# Pseudomonas putida DUF2868 domain-containing protein (PP_5133)

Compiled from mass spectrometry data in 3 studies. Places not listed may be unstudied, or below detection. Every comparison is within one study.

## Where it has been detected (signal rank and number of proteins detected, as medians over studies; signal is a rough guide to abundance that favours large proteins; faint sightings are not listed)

- cultured cells	no. 2000 of 3700 (1 study)

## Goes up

- isoprenol vs no isoprenol, in Pseudomonas putida KT2440 strain HGL0640 cultured in M9 glucose medium: quantified only in 0640 isoprenol (n=3)

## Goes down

- CRISPRi PP_0812+PP_0813+PP_0814 vs control strain, in Pseudomonas putida KT2440 CRISPRi strains engineered for isoprenol production: 5.1-fold (n=3)